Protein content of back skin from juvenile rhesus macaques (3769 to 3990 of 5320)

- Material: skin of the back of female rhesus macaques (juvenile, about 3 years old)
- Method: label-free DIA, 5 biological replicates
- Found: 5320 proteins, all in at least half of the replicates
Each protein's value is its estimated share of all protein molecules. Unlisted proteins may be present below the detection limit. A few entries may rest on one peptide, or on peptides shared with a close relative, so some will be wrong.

| rank | id | protein id | name | abundance (ppm) | found in |
| --- | --- | --- | --- | --- | --- |
| 3769 | LUC7L3 | A0A1D5R0D5 | Luc7-like protein | 7.2 | 5/5 |
| 3770 | F6ZVW9 | F6ZVW9 |  | 7.2 | 4/5 |
| 3771 | DOCK6 | F7HJN8 | Dedicator of cytokinesis 6 | 7.2 | 4/5 |
| 3772 | ARHGEF10 | A0A1D5QDV6 | Rho guanine nucleotide exchange factor 10 | 7.2 | 5/5 |
| 3773 | AHSA1 | A0A1D5QXA8 | Activator of 90 kDa heat shock protein ATPase homolog 1 | 7.1 | 5/5 |
| 3774 | TMEM70 | F6VNP9 | Transmembrane protein 70 | 7.1 | 4/5 |
| 3775 | GATSL2 | H9ZD32 | Cytosolic arginine sensor for mTORC1 subunit 2 | 7.1 | 5/5 |
| 3776 | RNF20 | F6VU61 | E3 ubiquitin protein ligase | 7.1 | 4/5 |
| 3777 | TCHHL1 | F6V9Y5 | Trichohyalin like 1 | 7.1 | 5/5 |
| 3778 | DIS3L2 | F6U7D2 | DIS3-like exonuclease 2 | 7.1 | 5/5 |
| 3779 | TBCE | F6VBW2 | Tubulin-specific chaperone E | 7.1 | 5/5 |
| 3780 | A0A1D5R8T9 | A0A1D5R8T9 |  | 7.1 | 5/5 |
| 3781 | F6Z9D7 | F6Z9D7 |  | 7.1 | 5/5 |
| 3782 | TNS2 | A0A1D5QKQ8 | Tensin-2 | 7.1 | 4/5 |
| 3783 | A0A1D5QEF1 | A0A1D5QEF1 |  | 7.1 | 4/5 |
| 3784 | ATE1 | F7E865 | Arginyl-tRNA--protein transferase 1 | 7.1 | 5/5 |
| 3785 | A0A1D5QYN4 | A0A1D5QYN4 |  | 7.1 | 5/5 |
| 3786 | A0A1D5QSP8 | A0A1D5QSP8 |  | 7.1 | 5/5 |
| 3787 | ACOX1 | I0FFS6 | Acyl-coenzyme A oxidase | 7.1 | 5/5 |
| 3788 | PHC3 | A0A1D5QB94 | Polyhomeotic homolog 3 | 7.1 | 5/5 |
| 3789 | ARHGEF12 | F6UZH5 | Rho guanine nucleotide exchange factor 12 | 7.1 | 5/5 |
| 3790 | PCID2 | H9EUI7 | PCI domain-containing protein 2 | 7.1 | 4/5 |
| 3791 | MICALL1 | A0A1D5RBN8 | MICAL-like protein 1 | 7.1 | 5/5 |
| 3792 | A0A1D5RJS4 | A0A1D5RJS4 |  | 7.1 | 4/5 |
| 3793 | TUBA8 | F6SAA0 | Tubulin alpha chain | 7.1 | 3/5 |
| 3794 | IFFO2 | F6STX8 | Intermediate filament family orphan 2 | 7.1 | 5/5 |
| 3795 | LIPA | F7EC56 | Lipase | 7.1 | 5/5 |
| 3796 | RABGGTA | F7FK93 | Geranylgeranyl transferase type-2 subunit alpha | 7 | 5/5 |
| 3797 | JAK1 | F6YLX1 | Tyrosine-protein kinase | 7 | 5/5 |
| 3798 | NUDT16L1 | H9F8E1 | Tudor-interacting repair regulator protein | 7 | 5/5 |
| 3799 | POLD2 | F6PLY1 | DNA polymerase delta subunit 2 | 7 | 5/5 |
| 3800 | CFAP20 | F7BVN4 | Cilia and flagella associated protein 20 | 7 | 4/5 |
| 3801 | EGK_01275 | G7MDL8 | Acyl-coenzyme A thioesterase THEM4 | 7 | 4/5 |
| 3802 | ARAP1 | A0A1D5RB72 | Arf-GAP with Rho-GAP domain, ANK repeat and PH domain-containing protein 1 | 7 | 5/5 |
| 3803 | KRT40 | F6RQD9 | Keratin 40 | 7 | 5/5 |
| 3804 | RDH5 | A0A1D5RBW9 | Biogenesis of lysosome-related organelles complex 1 subunit 1 | 7 | 5/5 |
| 3805 | DEGS1 | F6PPX9 | Sphingolipid delta(4)-desaturase DES1 | 7 | 3/5 |
| 3806 | F7DAG0 | F7DAG0 |  | 7 | 5/5 |
| 3807 | GULP1 | F7FYB5 | PTB domain-containing engulfment adapter protein 1 | 7 | 5/5 |
| 3808 | HOOK1 | F7A7W9 | Hook microtubule tethering protein 1 | 7 | 4/5 |
| 3809 | NDUFB6 | A0A1D5QZD6 | NADH dehydrogenase [ubiquinone] 1 beta subcomplex subunit 6 | 7 | 3/5 |
| 3810 | A0A1D5Q3Q7 | A0A1D5Q3Q7 |  | 7 | 3/5 |
| 3811 | F6QES9 | F6QES9 |  | 7 | 5/5 |
| 3812 | EGK_11301 | G7MKC1 | N-alpha-acetyltransferase 50 | 7 | 5/5 |
| 3813 | FRMD8 | A0A1D5QDW9 | FERM domain-containing protein 8 | 7 | 5/5 |
| 3814 | EGK_13191 | G7MMI0 | 1-acyl-sn-glycerol-3-phosphate acyltransferase gamma | 7 | 4/5 |
| 3815 | SLC4A1AP | F6Y2B1 | Solute carrier family 4 member 1 adaptor protein | 7 | 5/5 |
| 3816 | KDM3B | I0FSK5 | Lysine-specific demethylase | 7 | 5/5 |
| 3817 | F6YNU9 | F6YNU9 |  | 7 | 5/5 |
| 3818 | CCDC47 | F7AHG4 | PAT complex subunit CCDC47 | 7 | 4/5 |
| 3819 | EPHB4 | A0A1D5R737 | Ephrin type-B receptor 4 | 7 | 5/5 |
| 3820 | OXR1 | F7DKP2 | Oxidation resistance protein 1 | 7 | 5/5 |
| 3821 | EFNA1 | F7GEC5 | Ephrin-A1 | 7 | 4/5 |
| 3822 | EGK_05339 | G7NA34 | Polyribonucleotide nucleotidyltransferase 1, mitochondrial | 6.9 | 5/5 |
| 3823 | EGK_07620 | G7NFN4 | BAG family molecular chaperone regulator 1 | 6.9 | 5/5 |
| 3824 | PDCL | F7F3M0 | Phosducin-like protein | 6.9 | 5/5 |
| 3825 | FAM83B | F6Q2E7 | Family with sequence similarity 83 member B | 6.9 | 5/5 |
| 3826 | EGK_18323 | G7MYI6 | Enhancer of rudimentary homolog | 6.9 | 5/5 |
| 3827 | TM7SF2 | G7NCG0 | Delta(14)-sterol reductase TM7SF2 | 6.9 | 4/5 |
| 3828 | F6T6V4 | F6T6V4 |  | 6.9 | 4/5 |
| 3829 | ELAC2 | A0A1D5QZX4 | Zinc phosphodiesterase ELAC protein 2 | 6.9 | 5/5 |
| 3830 | A0A1D5QIW4 | A0A1D5QIW4 |  | 6.9 | 5/5 |
| 3831 | CMTR1 | F6VQ68 | Cap-specific mRNA (nucleoside-2'-O-)-methyltransferase 1 | 6.9 | 4/5 |
| 3832 | MRPL44 | F7HSW7 | Large ribosomal subunit protein mL44 | 6.9 | 5/5 |
| 3833 | SRPRB | F7DHR2 | Signal recognition particle receptor subunit beta | 6.9 | 5/5 |
| 3834 | TANC1 | F7HQW1 | Protein TANC1 isoform 1 | 6.9 | 4/5 |
| 3835 | PALM3 | F7FV52 | Paralemmin 3 | 6.9 | 5/5 |
| 3836 | LOC720399 | F7HJP6 | 3-keto-steroid reductase/17-beta-hydroxysteroid dehydrogenase 7 | 6.9 | 3/5 |
| 3837 | A0A1D5R289 | A0A1D5R289 |  | 6.9 | 4/5 |
| 3838 | SLFN5 | F6SZU8 | Schlafen family member 5 | 6.9 | 5/5 |
| 3839 | EPS8L2 | A0A1D5R0H5 | Epidermal growth factor receptor kinase substrate 8-like protein 2 | 6.9 | 5/5 |
| 3840 | TTC1 | F7AF32 | Tetratricopeptide repeat protein 1 | 6.9 | 5/5 |
| 3841 | RING1 | F7H862 | E3 ubiquitin-protein ligase RING1 | 6.9 | 5/5 |
| 3842 | SMOC1 | A0A1D5QP17 | SPARC related modular calcium binding 1 | 6.8 | 4/5 |
| 3843 | NUDT15 | I0FT36 | Nucleotide triphosphate diphosphatase NUDT15 | 6.8 | 5/5 |
| 3844 | F7A818 | F7A818 |  | 6.8 | 4/5 |
| 3845 | F6VAQ6 | F6VAQ6 |  | 6.8 | 5/5 |
| 3846 | LRWD1 | F7GYC7 | Leucine-rich repeat and WD repeat-containing protein 1 | 6.8 | 5/5 |
| 3847 | PMPCA | F7DRX8 | Mitochondrial-processing peptidase subunit alpha | 6.8 | 5/5 |
| 3848 | A0A1D5RID5 | A0A1D5RID5 |  | 6.8 | 4/5 |
| 3849 | A0A1D5QEA3 | A0A1D5QEA3 |  | 6.8 | 3/5 |
| 3850 | AMPD3 | A0A1D5Q0J6 | AMP deaminase | 6.8 | 4/5 |
| 3851 | INTS2 | F7FH56 | Integrator complex subunit 2 | 6.8 | 4/5 |
| 3852 | FOCAD | F7DMA4 | Focadhesin | 6.8 | 5/5 |
| 3853 | A0A1D5QL73 | A0A1D5QL73 |  | 6.8 | 3/5 |
| 3854 | SPAG9 | H9FCH9 | C-Jun-amino-terminal kinase-interacting protein 4 | 6.8 | 5/5 |
| 3855 | CA12 | F7DLJ4 | Carbonic anhydrase | 6.8 | 5/5 |
| 3856 | CHL1 | F7B8S4 | Neural cell adhesion molecule L1-like protein | 6.8 | 5/5 |
| 3857 | F13B | F6XAB8 | Coagulation factor XIII B chain | 6.8 | 4/5 |
| 3858 | CHAMP1 | G7NJP8 | Chromosome alignment-maintaining phosphoprotein 1 | 6.8 | 4/5 |
| 3859 | NAT10 | A0A1D5Q9X7 | RNA cytidine acetyltransferase | 6.8 | 5/5 |
| 3860 | MLF2 | A0A1D5RFS9 | Myeloid leukemia factor 2 | 6.8 | 4/5 |
| 3861 | F7HEY9 | F7HEY9 |  | 6.8 | 5/5 |
| 3862 | A0A1D5Q2H6 | A0A1D5Q2H6 |  | 6.8 | 5/5 |
| 3863 | F7BID8 | F7BID8 |  | 6.7 | 5/5 |
| 3864 | ATXN2L | F7FFJ8 | Ataxin 2 like | 6.7 | 5/5 |
| 3865 | HDHD5 | F6S2T2 | Haloacid dehalogenase-like hydrolase domain-containing 5 | 6.7 | 4/5 |
| 3866 | ACSL3 | G7N916 | long-chain-fatty-acid--CoA ligase | 6.7 | 4/5 |
| 3867 | PHF14 | F6WS16 | PHD finger protein 14 | 6.7 | 5/5 |
| 3868 | A0A1D5QKE3 | A0A1D5QKE3 |  | 6.7 | 4/5 |
| 3869 | A0A1D5QD02 | A0A1D5QD02 |  | 6.7 | 4/5 |
| 3870 | F6WHG3 | F6WHG3 |  | 6.7 | 5/5 |
| 3871 | DTD2 | F6VY10 | D-aminoacyl-tRNA deacylase 2 | 6.7 | 4/5 |
| 3872 | EGK_20902 | G7NRC5 | Cohesin subunit SA | 6.7 | 5/5 |
| 3873 | RDH16 | A0A1D5QPG1 | Retinol dehydrogenase 16 | 6.7 | 5/5 |
| 3874 | EGK_20580 | G7NRS1 | Protein LAS1-like protein | 6.7 | 4/5 |
| 3875 | CORO2B | A0A1D5QB73 | Coronin | 6.7 | 4/5 |
| 3876 | A0A1D5RAS9 | A0A1D5RAS9 |  | 6.7 | 5/5 |
| 3877 | KRT18 | F6VBK4 | Keratin 18 | 6.7 | 5/5 |
| 3878 | SPC24 | F6QF70 | Kinetochore protein Spc24 | 6.7 | 5/5 |
| 3879 | POLR1B | F7A8R9 | Tubulin--tyrosine ligase | 6.7 | 5/5 |
| 3880 | HERC4 | F6R788 | Probable E3 ubiquitin-protein ligase HERC4 | 6.7 | 4/5 |
| 3881 | TMEM65 | H9F877 | Transmembrane protein 65 | 6.7 | 4/5 |
| 3882 | TRIM47 | F7HF49 | E3 ubiquitin-protein ligase TRIM47 | 6.7 | 5/5 |
| 3883 | A0A1D5QWW2 | A0A1D5QWW2 |  | 6.7 | 5/5 |
| 3884 | BYSL | F7GU46 | Bystin like | 6.7 | 5/5 |
| 3885 | PTP4A1 | H9ENR5 | protein-tyrosine-phosphatase | 6.7 | 5/5 |
| 3886 | A0A1D5Q1E8 | A0A1D5Q1E8 |  | 6.7 | 5/5 |
| 3887 | NELFCD | A0A1D5RAZ2 | Negative elongation factor complex member C/D | 6.7 | 4/5 |
| 3888 | A0A1D5QBR3 | A0A1D5QBR3 |  | 6.7 | 3/5 |
| 3889 | ZGPAT | F7GUR6 | Zinc finger CCCH-type with G patch domain-containing protein | 6.7 | 4/5 |
| 3890 | EGK_15403 | G7MQM8 | Golgi-associated PDZ and coiled-coil motif-containing protein | 6.7 | 5/5 |
| 3891 | F7AS16 | F7AS16 |  | 6.7 | 5/5 |
| 3892 | FOXK1 | F6WXZ2 | Forkhead box protein K1 | 6.7 | 5/5 |
| 3893 | WDR44 | F7D2J0 | WD repeat-containing protein 44 | 6.7 | 5/5 |
| 3894 | VPS26B | A0A1D5Q748 | VPS26, retromer complex component B | 6.7 | 5/5 |
| 3895 | DARS2 | F6UXG7 | Aspartate--tRNA ligase, mitochondrial | 6.7 | 5/5 |
| 3896 | C4BPB | F6XIH5 | Complement component 4 binding protein beta | 6.7 | 4/5 |
| 3897 | RRP15 | F6ZJY2 | RRP15-like protein | 6.7 | 4/5 |
| 3898 | A0A1D5R768 | A0A1D5R768 |  | 6.6 | 4/5 |
| 3899 | A0A1I7Q462 | A0A1I7Q462 |  | 6.6 | 4/5 |
| 3900 | SMYD3 | F6R0U9 | [histone H3]-lysine(4) N-trimethyltransferase | 6.6 | 5/5 |
| 3901 | CHMP4A | F7FRW5 | Transmembrane 9 superfamily member 1 | 6.6 | 4/5 |
| 3902 | DIP2A | F7API0 | Disco interacting A | 6.6 | 5/5 |
| 3903 | EGK_00105 | G7MG83 | 45 kDa calcium-binding protein | 6.6 | 4/5 |
| 3904 | GTF2F2 | H9ERZ5 | General transcription factor IIF subunit 2 | 6.6 | 4/5 |
| 3905 | VPS16 | F7CSJ5 | Vacuolar protein sorting-associated protein 16 homolog | 6.6 | 5/5 |
| 3906 | EGK_11346 | G7MKI7 | Golgin B1 | 6.6 | 5/5 |
| 3907 | STAMBP | F6XZX0 | STAM-binding protein | 6.6 | 5/5 |
| 3908 | COMMD5 | F7BU70 | COMM domain-containing protein 5 | 6.6 | 5/5 |
| 3909 | EIF1AD | F6T7W0 | Probable RNA-binding protein EIF1AD | 6.6 | 4/5 |
| 3910 | CEBPB | I2CUK0 | CCAAT/enhancer-binding protein | 6.6 | 3/5 |
| 3911 | F7FT45 | F7FT45 |  | 6.6 | 4/5 |
| 3912 | LSG1 | F7G8G0 | Large subunit GTPase 1 homolog | 6.6 | 5/5 |
| 3913 | JMJD7 | H9FNB8 | Bifunctional peptidase and (3S)-lysyl hydroxylase JMJD7 | 6.6 | 5/5 |
| 3914 | NUB1 | F7H5E5 | NEDD8 ultimate buster 1 | 6.6 | 5/5 |
| 3915 | EGK_01337 | G7MDS3 | Integrator complex subunit 3 | 6.6 | 4/5 |
| 3916 | CPM | G7N7L7 | Carboxypeptidase M | 6.6 | 5/5 |
| 3917 | MYOC | F7GIJ0 | Myocilin | 6.6 | 4/5 |
| 3918 | F7B7A2 | F7B7A2 |  | 6.5 | 4/5 |
| 3919 | F6VDM0 | F6VDM0 |  | 6.5 | 5/5 |
| 3920 | NDUFAF3 | F6VXY8 | NADH dehydrogenase [ubiquinone] 1 alpha subcomplex assembly factor 3 | 6.5 | 5/5 |
| 3921 | F7BTC4 | F7BTC4 |  | 6.5 | 4/5 |
| 3922 | TXNL4A | F7GUX1 | Thioredoxin-like protein | 6.5 | 4/5 |
| 3923 | A0A1D5R934 | A0A1D5R934 |  | 6.5 | 5/5 |
| 3924 | A0A1D5QKQ0 | A0A1D5QKQ0 |  | 6.5 | 5/5 |
| 3925 | TMX1 | F7FWZ6 | Thioredoxin-related transmembrane protein 1 | 6.5 | 5/5 |
| 3926 | RAB3GAP1 | A0A1D5QUM4 | Rab3 GTPase-activating protein catalytic subunit | 6.5 | 5/5 |
| 3927 | NEDD4 | F7HIT1 | E3 ubiquitin-protein ligase | 6.5 | 5/5 |
| 3928 | EGK_03797 | G7N7C3 | Coenzyme Q-binding protein COQ10 START domain-containing protein | 6.5 | 4/5 |
| 3929 | A0A1D5R0L4 | A0A1D5R0L4 |  | 6.5 | 5/5 |
| 3930 | A0A1D5R9R3 | A0A1D5R9R3 |  | 6.5 | 5/5 |
| 3931 | MRPS18A | H9FWJ2 | Large ribosomal subunit protein mL66 | 6.5 | 4/5 |
| 3932 | TRMT10C | F7EUC5 | tRNA methyltransferase 10 homolog C | 6.5 | 5/5 |
| 3933 | KLK4 | G7NMD1 | Kallikrein-4 | 6.5 | 3/5 |
| 3934 | A0A1D5QKY0 | A0A1D5QKY0 |  | 6.5 | 5/5 |
| 3935 | ITPKC | F6U3D4 | Kinase | 6.5 | 5/5 |
| 3936 | MAN2B2 | F7GM36 | Alpha-mannosidase | 6.5 | 4/5 |
| 3937 | TRIP13 | F7G4N1 | Pachytene checkpoint protein 2 homolog | 6.5 | 4/5 |
| 3938 | EGK_21210 | G8F1D5 | SWI/SNF Subunit INI1 DNA binding domain-containing protein | 6.5 | 5/5 |
| 3939 | LIMCH1 | A0A1D5QM13 | LIM and calponin homology domains 1 | 6.5 | 4/5 |
| 3940 | HTT | F6VQZ3 | Huntingtin | 6.5 | 4/5 |
| 3941 | G7MSK1 | G7MSK1 |  | 6.5 | 3/5 |
| 3942 | ZC2HC1A | A0A1D5QH41 | Zinc finger C2HC domain-containing protein 1A | 6.5 | 5/5 |
| 3943 | A0A1D5QWL9 | A0A1D5QWL9 |  | 6.5 | 4/5 |
| 3944 | A0A1D5QL47 | A0A1D5QL47 |  | 6.5 | 5/5 |
| 3945 | MRPS9 | F7CGI1 | Small ribosomal subunit protein uS9m | 6.5 | 5/5 |
| 3946 | G7N397 | G7N397 |  | 6.5 | 3/5 |
| 3947 | CDKN2AIP | F6V1G3 | CDKN2A interacting protein | 6.5 | 5/5 |
| 3948 | SCFD1 | F7CB41 | Sec1 family domain-containing protein 1 | 6.5 | 5/5 |
| 3949 | CSNK1D | F6R620 | non-specific serine/threonine protein kinase | 6.4 | 5/5 |
| 3950 | A0A1D5QGJ3 | A0A1D5QGJ3 |  | 6.4 | 3/5 |
| 3951 | WLS | F6W7D4 | Wnt ligand secretion mediator | 6.4 | 4/5 |
| 3952 | SH3D21 | F7HEK4 | SH3 domain containing 21 | 6.4 | 5/5 |
| 3953 | LOC719262 | A0A1D5R2G0 | DNA polymerase | 6.4 | 4/5 |
| 3954 | MRPS33 | F7HBG1 | Small ribosomal subunit protein mS33 | 6.4 | 4/5 |
| 3955 | C1H1orf50 | F7GIR8 | Chromosome 1 C1orf50 homolog | 6.4 | 5/5 |
| 3956 | A0A1D5Q3I6 | A0A1D5Q3I6 |  | 6.4 | 5/5 |
| 3957 | GLYR1 | F6X5H3 | Cytokine-like nuclear factor N-PAC | 6.4 | 5/5 |
| 3958 | USP8 | A0A1D5QZ17 | Ubiquitin carboxyl-terminal hydrolase 8 | 6.4 | 5/5 |
| 3959 | XAB2 | H9FXD5 | Pre-mRNA-splicing factor SYF1 | 6.4 | 5/5 |
| 3960 | HARS2 | A0A1D5R5C8 | histidine--tRNA ligase | 6.4 | 5/5 |
| 3961 | DOCK9 | A0A1D5QZI6 | Dedicator of cytokinesis 9 | 6.4 | 4/5 |
| 3962 | BCL2L1 | F6UKR4 | Bcl-2-like protein 1 | 6.4 | 5/5 |
| 3963 | ADAM17 | A0A1D5Q458 | Disintegrin and metalloproteinase domain-containing protein 17 | 6.4 | 4/5 |
| 3964 | F7ESS2 | F7ESS2 |  | 6.4 | 4/5 |
| 3965 | PRKRA | F6WMP8 | Protein activator of interferon induced protein kinase EIF2AK2 | 6.4 | 5/5 |
| 3966 | SCYL1 | F7E7N6 | N-terminal kinase-like protein | 6.4 | 4/5 |
| 3967 | A0A1D5QLS5 | A0A1D5QLS5 |  | 6.4 | 4/5 |
| 3968 | ABHD6 | F7HIR3 | Monoacylglycerol lipase ABHD6 | 6.4 | 4/5 |
| 3969 | WASF3 | F7DDF0 | Wiskott-Aldrich syndrome protein family member | 6.4 | 3/5 |
| 3970 | EXOC8 | F7BWL3 | Exocyst complex component 8 | 6.4 | 4/5 |
| 3971 | EGK_02467 | G7N4Z5 | Ubiquinol-cytochrome c chaperone domain-containing protein | 6.4 | 5/5 |
| 3972 | EIF2B2 | F7HB02 | Translation initiation factor eIF2B subunit beta | 6.4 | 5/5 |
| 3973 | EGK_14184 | G7MMM7 | Zinc finger CCCH-type antiviral protein 1 | 6.4 | 5/5 |
| 3974 | NRDC | G7MGZ7 | Nardilysin | 6.4 | 5/5 |
| 3975 | CNOT9 | G7N8X3 | CCR4-NOT transcription complex subunit 9 | 6.4 | 5/5 |
| 3976 | FAM151B | A0A1D5RGS8 | Family with sequence similarity 151 member B | 6.4 | 4/5 |
| 3977 | UBE2Q2 | F7HRI0 | E2 ubiquitin-conjugating enzyme | 6.4 | 5/5 |
| 3978 | SERPINB12 | F7EW13 | Serpin B12 | 6.4 | 5/5 |
| 3979 | DNAJC13 | F7FVF1 | DnaJ heat shock protein family (Hsp40) member C13 | 6.4 | 5/5 |
| 3980 | A0A1D5QAG2 | A0A1D5QAG2 |  | 6.3 | 3/5 |
| 3981 | STARD10 | A0A1D5RCW9 | StAR related lipid transfer domain containing 10 | 6.3 | 3/5 |
| 3982 | F7EBS1 | F7EBS1 |  | 6.3 | 5/5 |
| 3983 | DDX41 | F7G4G3 | Probable ATP-dependent RNA helicase DDX41 | 6.3 | 4/5 |
| 3984 | EIF4G3 | A0A1D5QF97 | Eukaryotic translation initiation factor 4 gamma 3 | 6.3 | 5/5 |
| 3985 | C1H1orf35 | F7GI10 | Chromosome 1 C1orf35 homolog | 6.3 | 5/5 |
| 3986 | VCPIP1 | F7BT18 | Deubiquitinating protein VCPIP1 | 6.3 | 5/5 |
| 3987 | F6X927 | F6X927 |  | 6.3 | 5/5 |
| 3988 | STX5 | F7BHP2 | Syntaxin-5 | 6.3 | 5/5 |
| 3989 | RASA1 | A0A1D5QSU8 | Ras GTPase-activating protein 1 | 6.3 | 4/5 |
| 3990 | F7GBC7 | F7GBC7 |  | 6.3 | 5/5 |